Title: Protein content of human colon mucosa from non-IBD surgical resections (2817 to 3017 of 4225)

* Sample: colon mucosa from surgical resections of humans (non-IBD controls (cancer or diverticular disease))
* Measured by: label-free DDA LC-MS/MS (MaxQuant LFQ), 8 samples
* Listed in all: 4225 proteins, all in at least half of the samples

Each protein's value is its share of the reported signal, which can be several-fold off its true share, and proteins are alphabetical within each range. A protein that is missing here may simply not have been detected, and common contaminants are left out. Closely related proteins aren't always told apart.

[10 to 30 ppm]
AACS (Acetoacetyl-CoA synthetase) [Q86V21]; ACAD8 (Isobutyryl-CoA dehydrogenase, mitochondrial) [Q9UKU7]; ACYP1 (Acylphosphatase-1) [P07311]; ADA (Adenosine deaminase) [P00813]; ADI1 (Acireductone dioxygenase) [Q9BV57]; ADPRS (ADP-ribosylhydrolase ARH3) [Q9NX46]; AGFG1 (Arf-GAP domain and FG repeat-containing protein 1) [P52594]; AKR1C1 (Aldo-keto reductase family 1 member C1) [Q04828]; ALDH1A3 (Retinaldehyde dehydrogenase 3) [P47895]; ALOX5 (Polyunsaturated fatty acid 5-lipoxygenase) [P09917]; ALOX5AP (Arachidonate 5-lipoxygenase-activating protein) [P20292]; ANKRD13A (Ankyrin repeat domain-containing protein 13A) [Q8IZ07]; ARAF (Serine/threonine-protein kinase A-Raf) [P10398]; ATG5 (Autophagy protein 5) [Q9H1Y0]; ATP2C1 (Calcium-transporting ATPase type 2C member 1) [P98194]; ATP6V0A1 (V-type proton ATPase 116 kDa subunit a 1) [Q93050]; ATP6V1F (V-type proton ATPase subunit F) [Q16864].
AUH (Methylglutaconyl-CoA hydratase, mitochondrial) [Q13825]; BAIAP2L1 (BAR/IMD domain-containing adapter protein 2-like 1) [Q9UHR4]; BCL2L13 (Bcl-2-like protein 13) [Q9BXK5]; BTD (Biotinidase) [P43251]; C11orf68 (UPF0696 protein C11orf68) [Q9H3H3]; CAMK2G (Calcium/calmodulin-dependent protein kinase type II subunit gamma) [Q13555]; CD34 (Hematopoietic progenitor cell antigen CD34) [P28906]; CERT1 (Ceramide transfer protein) [Q9Y5P4]; CHCHD6 (MICOS complex subunit MIC25) [Q9BRQ6]; CHMP2B (Charged multivesicular body protein 2b) [Q9UQN3]; CLIP1 (CAP-Gly domain-containing linker protein 1) [P30622]; CLPTM1L (Lipid scramblase CLPTM1L) [Q96KA5]; CMC1 (COX assembly mitochondrial protein homolog) [Q7Z7K0]; COG2 (Conserved oligomeric Golgi complex subunit 2) [Q14746]; COG6 (Conserved oligomeric Golgi complex subunit 6) [Q9Y2V7]; COG8 (Conserved oligomeric Golgi complex subunit 8) [Q96MW5]; COL28A1 (Collagen alpha-1(XXVIII) chain) [Q2UY09].
COMMD10 (COMM domain-containing protein 10) [Q9Y6G5]; COMMD9 (COMM domain-containing protein 9) [Q9P000]; COMTD1 (Catechol O-methyltransferase domain-containing protein 1) [Q86VU5]; COPS8 (COP9 signalosome complex subunit 8) [Q99627]; COX6B1 (Cytochrome c oxidase subunit 6B1) [P14854]; CTPS1 (CTP synthase 1) [P17812]; CUX1 (Protein CASP) [Q13948]; CYBC1 (Cytochrome b-245 chaperone 1) [Q9BQA9]; CYP2S1 (Cytochrome P450 2S1) [Q96SQ9]; DDX60 (Probable ATP-dependent RNA helicase DDX60) [Q8IY21]; DNAJB2 (DnaJ homolog subfamily B member 2) [P25686]; DNAJC10 (DnaJ homolog subfamily C member 10) [Q8IXB1]; DPP4 (Dipeptidyl peptidase 4) [P27487]; DYNLT1 (Dynein light chain Tctex-type 1) [P63172]; EEFSEC (Selenocysteine-specific elongation factor) [P57772]; EIF2B2 (Translation initiation factor eIF2B subunit beta) [P49770]; EIPR1 (EARP and GARP complex-interacting protein 1) [Q53HC9].
ELMOD2 (ELMO domain-containing protein 2) [Q8IZ81]; ENSP00000281317; ENSP00000302111; ENSP00000314949; ENSP00000352065; ENSP00000367248; ENSP00000367721; ENSP00000380333; ENSP00000408576; ENSP00000409142; ENSP00000430904; ENSP00000477345; ERN2 (Serine/threonine-protein kinase/endoribonuclease IRE2) [Q76MJ5]; EXOC2 (Exocyst complex component 2) [Q96KP1]; F9 (Coagulation factor IX) [P00740]; FAM107B (Protein FAM107B) [Q9H098]; FDFT1 (Squalene synthase) [P37268].
FN3K (Fructosamine-3-kinase) [Q9H479]; FNBP1L (Formin-binding protein 1-like) [Q5T0N5]; FUNDC2 (FUN14 domain-containing protein 2) [Q9BWH2]; FUT3/FUT5 (3-galactosyl-N-acetylglucosaminide 4-alpha-L-fucosyltransferase FUT3) [P21217]; GALT (Galactose-1-phosphate uridylyltransferase) [P07902]; GBP2 (Guanylate-binding protein 2) [P32456]; GFER (FAD-linked sulfhydryl oxidase ALR) [P55789]; GLUL (Glutamine synthetase) [P15104]; GLYR1 (Cytokine-like nuclear factor N-PAC) [Q49A26]; GNL1 (Guanine nucleotide-binding protein-like 1) [P36915]; GOPC (Golgi-associated PDZ and coiled-coil motif-containing protein) [Q9HD26]; GPX3 (Glutathione peroxidase 3) [P22352]; GSTZ1 (Maleylacetoacetate isomerase) [O43708]; GYS1 (Glycogen [starch] synthase, muscle) [P13807]; HAT1 (Histone acetyltransferase type B catalytic subunit) [O14929]; HPGD (15-hydroxyprostaglandin dehydrogenase [NAD(+)]) [P15428]; HSPBP1 (Hsp70-binding protein 1) [Q9NZL4].
HVCN1 (Voltage-gated hydrogen channel 1) [Q96D96]; IGHV5-51 (Immunoglobulin heavy variable 5-51) [A0A0C4DH38]; IGLV7-43 (Immunoglobulin lambda variable 7-43) [P04211]; INPP1 (Inositol polyphosphate 1-phosphatase) [P49441]; ISG20 (Interferon-stimulated gene 20 kDa protein) [Q96AZ6]; ITPR1 (Inositol 1,4,5-trisphosphate-gated calcium channel ITPR1) [Q14643]; KDM1A (Lysine-specific histone demethylase 1A) [O60341]; KDSR (3-ketodihydrosphingosine reductase) [Q06136]; LIMS2 (LIM and senescent cell antigen-like-containing domain protein 2) [Q7Z4I7]; LMF2 (Lipase maturation factor 2) [Q9BU23]; LRRC1 (Leucine-rich repeat-containing protein 1) [Q9BTT6]; LSR (Lipolysis-stimulated lipoprotein receptor) [Q86X29]; MAIP1 (m-AAA protease-interacting protein 1, mitochondrial) [Q8WWC4]; MAP2K1 (Dual specificity mitogen-activated protein kinase kinase 1) [Q02750]; MAPKAPK2 (MAP kinase-activated protein kinase 2) [P49137]; MARCHF5 (E3 ubiquitin-protein ligase MARCHF5) [Q9NX47]; MOGAT2 (2-acylglycerol O-acyltransferase 2) [Q3SYC2].
MPP7 (MAGUK p55 subfamily member 7) [Q5T2T1]; MPRIP (Myosin phosphatase Rho-interacting protein) [Q6WCQ1]; MRI1 (Methylthioribose-1-phosphate isomerase) [Q9BV20]; MRPL13 (Large ribosomal subunit protein uL13m) [Q9BYD1]; MRPL21 (Large ribosomal subunit protein bL21m) [Q7Z2W9]; MRPL28 (Large ribosomal subunit protein bL28m) [Q13084]; MRPL40 (Large ribosomal subunit protein mL40) [Q9NQ50]; MRPL44 (Large ribosomal subunit protein mL44) [Q9H9J2]; MRPL47 (Large ribosomal subunit protein uL29m) [Q9HD33]; MRPS18A (Large ribosomal subunit protein mL66) [Q9NVS2]; MRPS25 (Small ribosomal subunit protein mS25) [P82663]; MRPS5 (Small ribosomal subunit protein uS5m) [P82675]; MRPS6 (Small ribosomal subunit protein bS6m) [P82932]; MRRF (Ribosome-recycling factor, mitochondrial) [Q96E11]; MTCH1 (Mitochondrial carrier homolog 1) [Q9NZJ7]; MTM1 (Myotubularin) [Q13496]; MXRA7 (Matrix-remodeling-associated protein 7) [P84157].
MYO1G (Unconventional myosin-Ig) [B0I1T2]; NCKAP1L (Nck-associated protein 1-like) [P55160]; NCSTN (Nicastrin) [Q92542]; NDRG3 (Protein NDRG3) [Q9UGV2]; NDUFB1 (NADH dehydrogenase [ubiquinone] 1 beta subcomplex subunit 1) [O75438]; NDUFB6 (NADH dehydrogenase [ubiquinone] 1 beta subcomplex subunit 6) [O95139]; NECAP2 (Adaptin ear-binding coat-associated protein 2) [Q9NVZ3]; NEDD8 (Ubiquitin-like protein NEDD8) [Q15843]; NEGR1 (Neuronal growth regulator 1) [Q7Z3B1]; NENF (Neudesin) [Q9UMX5]; NFS1 (Cysteine desulfurase) [Q9Y697]; NPM3 (Nucleoplasmin-3) [O75607]; NT5C (5'(3')-deoxyribonucleotidase, cytosolic type) [Q8TCD5]; NT5E (5'-nucleotidase) [P21589]; NUP133 (Nuclear pore complex protein Nup133) [Q8WUM0]; NUP153 (Nuclear pore complex protein Nup153) [P49790]; NUP85 (Nuclear pore complex protein Nup85) [Q9BW27].
NUP88 (Nuclear pore complex protein Nup88) [Q99567]; OAS3 (2'-5'-oligoadenylate synthase 3) [Q9Y6K5]; OCLN (Occludin) [Q16625]; OGFR (Opioid growth factor receptor) [Q9NZT2]; OTULINL (Inactive ubiquitin thioesterase OTULINL) [Q9NUU6]; PALM (Paralemmin-1) [O75781]; PAPOLA (Poly(A) polymerase alpha) [P51003]; PCSK1N (ProSAAS) [Q9UHG2]; PDCD11 (Protein RRP5 homolog) [Q14690]; PDZD11 (PDZ domain-containing protein 11) [Q5EBL8]; PES1 (Pescadillo homolog) [O00541]; PHF5A (PHD finger-like domain-containing protein 5A) [Q7RTV0]; PIGS (GPI-anchor transamidase component PIGS) [Q96S52]; PIP4K2C (Phosphatidylinositol 5-phosphate 4-kinase type-2 gamma) [Q8TBX8]; PLCD1 (1-phosphatidylinositol 4,5-bisphosphate phosphodiesterase delta-1) [P51178]; POLDIP2 (Polymerase delta-interacting protein 2) [Q9Y2S7]; PPME1 (Protein phosphatase methylesterase 1) [Q9Y570].
PPP1CC (Serine/threonine-protein phosphatase PP1-gamma catalytic subunit) [P36873]; PPP1R12B (Protein phosphatase 1 regulatory subunit 12B) [O60237]; PPP4R1 (Serine/threonine-protein phosphatase 4 regulatory subunit 1) [Q8TF05]; PPP6R1 (Serine/threonine-protein phosphatase 6 regulatory subunit 1) [Q9UPN7]; PRNP (Major prion protein) [P04156]; PTK7 (Inactive tyrosine-protein kinase 7) [Q13308]; PUDP (Pseudouridine-5'-phosphatase) [Q08623]; RAB23 (Ras-related protein Rab-23) [Q9ULC3]; RAB3GAP1 (Rab3 GTPase-activating protein catalytic subunit) [Q15042]; RBP1 (Retinol-binding protein 1) [P09455]; RCN2 (Reticulocalbin-2) [Q14257]; RELCH (RAB11-binding protein RELCH) [Q9P260]; RIPK1 (Receptor-interacting serine/threonine-protein kinase 1) [Q13546]; RNF114 (E3 ubiquitin-protein ligase RNF114) [Q9Y508]; RPAP3 (RNA polymerase II-associated protein 3) [Q9H6T3]; RRAS2 (Ras-related protein R-Ras2) [P62070]; SARS2 (Serine--tRNA ligase, mitochondrial) [Q9NP81].
SBF1 (Myotubularin-related protein 5) [O95248]; SDCBP (Syntenin-1) [O00560]; SDF2L1 (Stromal cell-derived factor 2-like protein 1) [Q9HCN8]; SEC61G (Protein transport protein Sec61 subunit gamma) [P60059]; SEPHS1 (Selenide, water dikinase 1) [P49903]; SH3BGRL2 (SH3 domain-binding glutamic acid-rich-like protein 2) [Q9UJC5]; SIGMAR1 (Sigma non-opioid intracellular receptor 1) [Q99720]; SKIC8 (Superkiller complex protein 8) [Q9GZS3]; SLC1A4 (Neutral amino acid transporter A) [P43007]; SLC30A7 (Zinc transporter 7) [Q8NEW0]; SLC39A11 (Zinc transporter ZIP11) [Q8N1S5]; SLC44A4 (Choline transporter-like protein 4) [Q53GD3]; SPTLC2 (Serine palmitoyltransferase 2) [O15270]; STAT6 (Signal transducer and activator of transcription 6) [P42226]; STX5 (Syntaxin-5) [Q13190]; TACC2 (Transforming acidic coiled-coil-containing protein 2) [O95359]; TDP2 (Tyrosyl-DNA phosphodiesterase 2) [O95551].
TMEM167A (Protein kish-A) [Q8TBQ9]; TMEM238 (Transmembrane protein 238) [C9JI98]; TNS2 (Tensin-2) [Q63HR2]; TNS3 (Tensin-3) [Q68CZ2]; TRMT112 (Multifunctional methyltransferase subunit TRM112-like protein) [Q9UI30]; TSNAX (Translin-associated protein X) [Q99598]; TTC19 (Tetratricopeptide repeat protein 19, mitochondrial) [Q6DKK2]; UACA (Uveal autoantigen with coiled-coil domains and ankyrin repeats) [Q9BZF9]; UQCRH (Cytochrome b-c1 complex subunit 6, mitochondrial) [P07919]; UROD (Uroporphyrinogen decarboxylase) [P06132]; VPS45 (Vacuolar protein sorting-associated protein 45) [Q9NRW7]; WFS1 (Wolframin) [O76024]; YARS2 (Tyrosine--tRNA ligase, mitochondrial) [Q9Y2Z4]; YLPM1 (YLP motif-containing protein 1) [P49750].